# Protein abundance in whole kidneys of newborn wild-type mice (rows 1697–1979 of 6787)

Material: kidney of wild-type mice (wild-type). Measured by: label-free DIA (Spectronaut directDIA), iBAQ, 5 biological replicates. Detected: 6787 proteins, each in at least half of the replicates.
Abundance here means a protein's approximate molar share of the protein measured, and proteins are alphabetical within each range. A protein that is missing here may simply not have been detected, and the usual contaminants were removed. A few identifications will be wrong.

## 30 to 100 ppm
symbol,accession,name
2410002F23Rik,Q3TE80,RIKEN cDNA 2410002F23 gene
Aacs,Q9D2R0,Acetoacetyl-CoA synthetase
Abcf1,Q6P542,ATP-binding cassette sub-family F member 1
Acot7,E9PYH2,Acyl-CoA thioesterase 7
Acsf3,Q3URE1,"Malonate--CoA ligase ACSF3, mitochondrial"
Acsm1,Q91VA0,"Acyl-coenzyme A synthetase ACSM1, mitochondrial"
Aip,O08915,AH receptor-interacting protein
Aldh1a3,Q9JHW9,Retinaldehyde dehydrogenase 3
Alkbh7,Q9D6Z0,"Alpha-ketoglutarate-dependent dioxygenase alkB homolog 7, mitochondrial"
Ank3,G5E8K5,Ankyrin-3
Arhgdib,Q61599,Rho GDP-dissociation inhibitor 2
Asah1,Q9WV54,Acid ceramidase
Asns,Q61024,Asparagine synthetase [glutamine-hydrolyzing]
Aspa,Q8R3P0,Aspartoacylase
Atp13a1,Q9EPE9,Endoplasmic reticulum transmembrane helix translocase
Atp6ap1,Q9R1Q9,V-type proton ATPase subunit S1
Atp6ap2,Q9CYN9,Renin receptor
Atp6v1c1,Q9Z1G3,V-type proton ATPase subunit C 1
Atxn2,E9QM77,Ataxin 2
Bag2,Q91YN9,BAG family molecular chaperone regulator 2
Bccip,Q9CWI3,BRCA2 and CDKN1A-interacting protein
Bckdhb,Q6P3A8,"2-oxoisovalerate dehydrogenase subunit beta, mitochondrial"
Bud31,Q6PGH1,Protein BUD31 homolog
Cab39l,Q9DB16,Calcium-binding protein 39-like
Cand2,Q6ZQ73,Cullin-associated NEDD8-dissociated protein 2
Capn1,O35350,Calpain-1 catalytic subunit
Cars1,Q9ER72,"Cysteine--tRNA ligase, cytoplasmic"
Ccar1,Q8CH18,Cell division cycle and apoptosis regulator protein 1
Ccdc12,Q8R344,Coiled-coil domain-containing protein 12
Ccdc25,Q78PG9,Coiled-coil domain-containing protein 25
Ccdc86,Q9JJ89,Coiled-coil domain-containing protein 86
Cd81,P35762,CD81 antigen
Cda,P56389,Cytidine deaminase
Cdc73,Q8JZM7,Parafibromin
Cdh11,P55288,Cadherin-11
Cdk11b,P24788,Cyclin-dependent kinase 11B
Cfap20,Q8BTU1,Cilia- and flagella-associated protein 20
Cfap410,Q8C6G1,Cilia- and flagella-associated protein 410
Cfl2,P45591,Cofilin-2
Cggbp1,Q8BHG9,CGG triplet repeat-binding protein 1
Chmp6,P0C0A3,Charged multivesicular body protein 6
Chordc1,Q9D1P4,Cysteine and histidine-rich domain-containing protein 1
Cnrip1,Q5M8N0,CB1 cannabinoid receptor-interacting protein 1
Coasy,Q9DBL7,Bifunctional coenzyme A synthase
Col6a2,Q02788,Collagen alpha-2(VI) chain
Commd5,A0A0R4J0U7,COMM domain-containing protein 5
Copg2,Q9QXK3,Coatomer subunit gamma-2
Cops7a,Q9CZ04,COP9 signalosome complex subunit 7a
Coq6,Q8R1S0,"Ubiquinone biosynthesis monooxygenase COQ6, mitochondrial"
Coro7,Q9D2V7,Coronin-7
Cpsf3,Q9QXK7,Cleavage and polyadenylation specificity factor subunit 3
Cryzl2,Q3UNZ8,Quinone oxidoreductase-like protein 2
Csnk1a1,E9Q2U6,"Casein kinase 1, alpha 1"
Cspg4,Q8VHY0,Chondroitin sulfate proteoglycan 4
Cstf1,Q99LC2,Cleavage stimulation factor subunit 1
Cul3,Q9JLV5,Cullin-3
Cwc15,Q9JHS9,Spliceosome-associated protein CWC15 homolog
Cybc1,Q3TYS2,Cytochrome b-245 chaperone 1
Cyrib,Q921M7,CYFIP-related Rac1 interactor B
Dbnl,Q62418,Drebrin-like protein
Dcn,P28654,Decorin
Dcxr,Q91X52,L-xylulose reductase
Ddx47,Q9CWX9,Probable ATP-dependent RNA helicase DDX47
Dhodh,O35435,"Dihydroorotate dehydrogenase (quinone), mitochondrial"
Dnajc17,Q91WT4,DnaJ homolog subfamily C member 17
Dock1,Q8BUR4,Dedicator of cytokinesis protein 1
Dpt,Q9QZZ6,Dermatopontin
Echdc1,Q9D9V3,Ethylmalonyl-CoA decarboxylase
Ecpas,Q6PDI5,Proteasome adapter and scaffold protein ECM29
Eefsec,Q9JHW4,Selenocysteine-specific elongation factor
Ehhadh,Q9DBM2,Peroxisomal bifunctional enzyme
Eif4e2,Q8BMB3,Eukaryotic translation initiation factor 4E type 2
Elp4,Q9ER73,Elongator complex protein 4
Emd,O08579,Emerin
Epb41,P48193,Protein 4.1
Ephx2,P34914,Bifunctional epoxide hydrolase 2
Exosc8,Q9D753,Exosome complex component RRP43
Fetub,Q9QXC1,Fetuin-B
Fgf1,P61148,Fibroblast growth factor 1
Fip1l1,Q9D824,Pre-mRNA 3'-end-processing factor FIP1
Flnc,Q8VHX6,Filamin-C
Foxc2,Q61850,Forkhead box protein C2
Frg1,P97376,Protein FRG1
Fto,Q8BGW1,Alpha-ketoglutarate-dependent dioxygenase FTO
Ftsj3,Q9DBE9,pre-rRNA 2'-O-ribose RNA methyltransferase FTSJ3
Fut11,Q8BHC9,GDP-fucose protein O-fucosyltransferase 4
Fxr2,A0A991EKZ2,FMR1 autosomal homolog 2
Fyn,P39688,Tyrosine-protein kinase Fyn
Fzd7,Q61090,Frizzled-7
Gart,Q64737,Trifunctional purine biosynthetic protein adenosine-3
Gfm1,Q8K0D5,"Elongation factor G, mitochondrial"
Gfus,P23591,GDP-L-fucose synthase
Gga2,Q6P5E6,ADP-ribosylation factor-binding protein GGA2
Gid8,Q9D7M1,Glucose-induced degradation protein 8 homolog
Gm20547,B8JJN0,Complement C2
Gmfg,Q9ERL7,Glia maturation factor gamma
Gnb1,P62874,Guanine nucleotide-binding protein G(I)/G(S)/G(T) subunit beta-1
Gpkow,Q56A08,G-patch domain and KOW motifs-containing protein
Gpx7,Q99LJ6,Glutathione peroxidase 7
Grpel1,Q99LP6,"GrpE protein homolog 1, mitochondrial"
Gtf2a1,Q99PM3,Transcription initiation factor IIA subunit 1
Gtf2f1,Q3THK3,General transcription factor IIF subunit 1
Gucy1a1,Q9ERL9,Guanylate cyclase soluble subunit alpha-1
Gucy1b1,O54865,Guanylate cyclase soluble subunit beta-1
Gusb,P12265,Beta-glucuronidase
Hacd3,Q8K2C9,Very-long-chain (3R)-3-hydroxyacyl-CoA dehydratase 3
Hat1,Q8BY71,Histone acetyltransferase type B catalytic subunit
Hccs,P53702,Holocytochrome c-type synthase
Hexb,P20060,Beta-hexosaminidase subunit beta
Hibch,Q8QZS1,"3-hydroxyisobutyryl-CoA hydrolase, mitochondrial"
Hm13,Q9D8V0,Signal peptide peptidase
Hnrnpul1,Q8VDM6,Heterogeneous nuclear ribonucleoprotein U-like protein 1
Hook3,Q8BUK6,Protein Hook homolog 3
Hs1bp3,Q3TC93,HCLS1-binding protein 3
Hspa12b,Q9CZJ2,Heat shock 70 kDa protein 12B
Hspbp1,Q99P31,Hsp70-binding protein 1
Hsph1,Q61699,Heat shock protein 105 kDa
Iars2,Q8BIJ6,"Isoleucine--tRNA ligase, mitochondrial"
Ift22,Q9DAI2,Intraflagellar transport protein 22 homolog
Igf2r,Q07113,Cation-independent mannose-6-phosphate receptor
Islr,Q6GU68,Immunoglobulin superfamily containing leucine-rich repeat protein
Ist1,Q9CX00,IST1 homolog
Jam3,Q9D8B7,Junctional adhesion molecule C
Jup,Q02257,Junction plakoglobin
Kdm1a,A3KG93,Lysine-specific histone demethylase
Lama1,P19137,Laminin subunit alpha-1
Lars1,Q8BMJ2,"Leucine--tRNA ligase, cytoplasmic"
Lars2,Q8VDC0,"Probable leucine--tRNA ligase, mitochondrial"
Lipa,Q9Z0M5,Lysosomal acid lipase/cholesteryl ester hydrolase
Lratd2,D3YXJ5,LRAT domain containing 1
Lrrc1,Q80VQ1,Leucine-rich repeat-containing protein 1
Lsm14a,Q8K2F8,Protein LSM14 homolog A
Me2,Q99KE1,"NAD-dependent malic enzyme, mitochondrial"
Mecp2,Q9Z2D6,Methyl-CpG-binding protein 2
Mki67,E9PVX6,Proliferation marker protein Ki-67
Mpc2,Q9D023,Mitochondrial pyruvate carrier 2
Mpi,Q924M7,Mannose-6-phosphate isomerase
Mrpl10,Q3TBW2,Large ribosomal subunit protein uL10m
Mrpl13,Q9D1P0,Large ribosomal subunit protein uL13m
Mrpl16,Q99N93,Large ribosomal subunit protein uL16m
Mrpl21,Q9D1N9,Large ribosomal subunit protein bL21m
Mrpl24,Q9CQ06,Large ribosomal subunit protein uL24m
Mrpl28,Q9D1B9,Large ribosomal subunit protein bL28m
Mrpl34,Q99N91,Large ribosomal subunit protein bL34m
Mrpl58,Q8R035,Large ribosomal subunit protein mL62
Mrps15,Q9DC71,Small ribosomal subunit protein uS15m
Msh6,P54276,DNA mismatch repair protein Msh6
Mthfd1l,Q3V3R1,"Monofunctional C1-tetrahydrofolate synthase, mitochondrial"
Mvp,E9Q3X0,Major vault protein
Naca,P70670,"Nascent polypeptide-associated complex subunit alpha, muscle-specific form"
Nadk2,Q8C5H8,"NAD kinase 2, mitochondrial"
Nat8f1,Q9JIZ0,N-acetyltransferase 8F1
Ncbp1,Q3UYV9,Nuclear cap-binding protein subunit 1
Ncbp2as2,A0A0J9YTR2,RIKEN cDNA 0610012G03 gene
Ndufa2,Q9CQ75,NADH dehydrogenase [ubiquinone] 1 alpha subcomplex subunit 2
Ndufs6,P52503,"NADH dehydrogenase [ubiquinone] iron-sulfur protein 6, mitochondrial"
Nedd4l,A0A494BAG2,HECT-type E3 ubiquitin transferase
Nfs1,Q9Z1J3,Cysteine desulfurase
Nfyc,P70353,Nuclear transcription factor Y subunit gamma
Nme3,Q9WV85,Nucleoside diphosphate kinase 3
Nmt1,O70310,Glycylpeptide N-tetradecanoyltransferase 1
Nudt9,Q8BVU5,"ADP-ribose pyrophosphatase, mitochondrial"
Nup133,Q8R0G9,Nuclear pore complex protein Nup133
Nup160,Q9Z0W3,Nuclear pore complex protein Nup160
Nup205,B9EJ54,Nucleoporin 205
Opa1,P58281,"Dynamin-like GTPase OPA1, mitochondrial"
Osbp,Q3B7Z2,Oxysterol-binding protein 1
Pak4,Q8BTW9,Serine/threonine-protein kinase PAK 4
Pald1,A0A0R4J007,"Phosphatase domain containing, paladin 1"
Palld,Q9ET54,Palladin
Pals2,Q9JLB0,Protein PALS2
Papola,Q61183,Poly(A) polymerase alpha
Parva,Q9EPC1,Alpha-parvin
Pawr,Q925B0,PRKC apoptosis WT1 regulator protein
Pcca,Q91ZA3,"Propionyl-CoA carboxylase alpha chain, mitochondrial"
Pdlim5,Q8CI51,PDZ and LIM domain protein 5
Pdzd11,Q9CZG9,PDZ domain-containing protein 11
Pex14,Q9R0A0,Peroxisomal membrane protein PEX14
Pglyrp1,O88593,Peptidoglycan recognition protein 1
Pgp,Q8CHP8,Glycerol-3-phosphate phosphatase
Plac9,Q8K262,Placenta-specific protein 9
Plekha5,E9Q6H8,"Pleckstrin homology domain containing, family A member 5"
Plekhf2,Q91WB4,Pleckstrin homology domain-containing family F member 2
Plg,P20918,Plasminogen
Plod2,E9Q718,procollagen-lysine 5-dioxygenase
Plxnb2,B2RXS4,Plexin-B2
Pofut2,Q8VHI3,GDP-fucose protein O-fucosyltransferase 2
Pold2,O35654,DNA polymerase delta subunit 2
Polr2b,Q8CFI7,DNA-directed RNA polymerase II subunit RPB2
Polr2g,P62488,DNA-directed RNA polymerase II subunit RPB7
Ppcs,Q8VDG5,Phosphopantothenate--cysteine ligase
Ppm1f,Q8CGA0,Protein phosphatase 1F
Ppme1,Q8BVQ5,Protein phosphatase methylesterase 1
Ppp1r12a,Q9DBR7,Protein phosphatase 1 regulatory subunit 12A
Ppp1r18,Q8BQ30,Phostensin
Ppp6r3,G5E8R4,"Protein phosphatase 6, regulatory subunit 3"
Prrc1,Q3UPH1,Protein PRRC1
Prrc2a,Q7TSC1,Protein PRRC2A
Psme3ip1,Q91WE2,PSME3-interacting protein
Psmg1,Q9JK23,Proteasome assembly chaperone 1
Ptma,P26350,Prothymosin alpha
Ptp4a1,Q63739,Protein tyrosine phosphatase type IVA 1
Ptpmt1,Q66GT5,Phosphatidylglycerophosphatase and protein-tyrosine phosphatase 1
Pxmp2,Q5D073,Peroxisomal membrane protein 2
Pygl,Q9ET01,"Glycogen phosphorylase, liver form"
Qprt,Q91X91,Nicotinate-nucleotide pyrophosphorylase [carboxylating]
Rab11a,P62492,Ras-related protein Rab-11A
Rab22a,P35285,Ras-related protein Rab-22A
Rab9a,Q9R0M6,Ras-related protein Rab-9A
Rad21,Q61550,Double-strand-break repair protein rad21 homolog
Raf1,Q99N57,RAF proto-oncogene serine/threonine-protein kinase
Rasip1,Q3U0S6,Ras-interacting protein 1
Raver1,Q9CW46,Ribonucleoprotein PTB-binding 1
Rbm5,Q91YE7,RNA-binding protein 5
Rexo2,Q9D8S4,"Oligoribonuclease, mitochondrial"
Rfc5,Q9D0F6,Replication factor C subunit 5
Rheb,Q921J2,GTP-binding protein Rheb
Riox1,Q9JJF3,Ribosomal oxygenase 1
Rnpep,Q8VCT3,Aminopeptidase B
Rpe,Q8VEE0,Ribulose-phosphate 3-epimerase
Rpl23,P62830,Large ribosomal subunit protein uL14
Rprd1b,A0A0R4J195,Regulation of nuclear pre-mRNA domain-containing protein
Rps29,P62274,Small ribosomal subunit protein uS14
Rraga,Q80X95,Ras-related GTP-binding protein A
Rrm2,P11157,Ribonucleoside-diphosphate reductase subunit M2
Rwdd4,Q9CPR1,RWD domain-containing protein 4
Sbds,P70122,Ribosome maturation protein SBDS
Scly,A0A0R4J069,Selenocysteine lyase
Sec13,Q9D1M0,Protein SEC13 homolog
Sec22b,O08547,Vesicle-trafficking protein SEC22b
Serpina3n,G3X8T9,"Serine (or cysteine) peptidase inhibitor, clade A, member 3N"
Serping1,P97290,Plasma protease C1 inhibitor
Sf3b4,Q8QZY9,Splicing factor 3B subunit 4
Sin3a,Q60520,Paired amphipathic helix protein Sin3a
Slc12a2,E9QM38,"Solute carrier family 12, member 2"
Slc35a4,A0A087WQH8,"Solute carrier family 35, member A4"
Slc3a1,Q91WV7,Amino acid transporter heavy chain SLC3A1
Smad4,P97471,Mothers against decapentaplegic homolog 4
Smarcd1,Q61466,SWI/SNF-related matrix-associated actin-dependent regulator of chromatin subfamily D member 1
Smndc1,Q8BGT7,Survival of motor neuron-related-splicing factor 30
Snf8,Q9CZ28,Vacuolar-sorting protein SNF8
Snx9,Q91VH2,Sorting nexin-9
Spc24,Q9D083,Kinetochore protein Spc24
Spcs3,Q6ZWQ7,Signal peptidase complex subunit 3
Spryd4,Q91WK1,SPRY domain-containing protein 4
Sqor,Q9R112,"Sulfide:quinone oxidoreductase, mitochondrial"
Srek1,Q8BZX4,Splicing regulatory glutamine/lysine-rich protein 1
Srp54,P14576,Signal recognition particle subunit SRP54
Srpk1,O70551,SRSF protein kinase 1
Stat3,P42227,Signal transducer and activator of transcription 3
Stom,P54116,Stomatin
Stoml2,Q99JB2,"Stomatin-like protein 2, mitochondrial"
Strn4,P58404,Striatin-4
Sumf2,Q8BPG6,Inactive C-alpha-formylglycine-generating enzyme 2
Sun2,Q8BJS4,SUN domain-containing protein 2
Supt5h,O55201,Transcription elongation factor SPT5
Tbrg4,Q91YM4,FAST kinase domain-containing protein 4
Tfip11,Q9ERA6,Tuftelin-interacting protein 11
Tfrc,Q62351,Transferrin receptor protein 1
Thoc7,Q7TMY4,THO complex subunit 7 homolog
Timm8a1,Q9WVA2,Mitochondrial import inner membrane translocase subunit Tim8 A
Tmem214,Q8BM55,Transmembrane protein 214
Tnc,Q80YX1,Tenascin
Tnpo3,Q6P2B1,Transportin-3
Tomm70,Q9CZW5,Mitochondrial import receptor subunit TOM70
Tp53bp1,P70399,TP53-binding protein 1
Trim25,Q61510,E3 ubiquitin/ISG15 ligase TRIM25
Tsfm,Q9CZR8,"Elongation factor Ts, mitochondrial"
Ttc4,Q8R3H9,Tetratricopeptide repeat protein 4
Ttll12,Q3UDE2,Tubulin--tyrosine ligase-like protein 12
Ube3a,O08759,Ubiquitin-protein ligase E3A
Ubxn7,G5E8R8,UBX domain-containing protein 7
Ufd1,P70362,Ubiquitin recognition factor in ER-associated degradation protein 1
Ugp2,Q91ZJ5,UTP--glucose-1-phosphate uridylyltransferase
Uqcrh,P99028,"Cytochrome b-c1 complex subunit 6, mitochondrial"
Vbp1,P61759,Prefoldin subunit 3
Vhl,P40338,von Hippel-Lindau disease tumor suppressor
Vrk1,Q80X41,Serine/threonine-protein kinase VRK1
Wasf2,Q8BH43,Actin-binding protein WASF2
Wdr77,Q99J09,Methylosome protein WDR77
Xrcc5,P27641,X-ray repair cross-complementing protein 5
Zc3h11a,Q6NZF1,Zinc finger CCCH domain-containing protein 11A
Zcchc8,Q9CYA6,Zinc finger CCHC domain-containing protein 8